== RDX (Radixin), Equus caballus ==

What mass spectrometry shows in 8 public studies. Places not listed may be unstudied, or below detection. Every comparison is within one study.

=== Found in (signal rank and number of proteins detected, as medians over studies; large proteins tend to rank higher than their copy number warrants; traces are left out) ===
• deep digital flexor tendon — #220 of 3900 (1 study)
• superficial digital flexor tendon — #250 of 4600 (1 study)
• common digital extensor tendon — #240 of 3800 (1 study)
• articular cartilage — #220 of 3000 (1 study)
• myofibroblasts — #560 of 3200 (1 study)
• right ventricle — #840 of 4600 (1 study)
• dental pulp — #480 of 880 (1 study)
• right atrium — #1000 of 3900 (2 studies, 800 to 1300)
• left ventricle — #1100 of 3600 (2 studies, 850 to 1400)
• left atrium — #1200 of 3100 (3 studies, 910 to 1300)
• endometrium — #1200 of 2000 (1 study)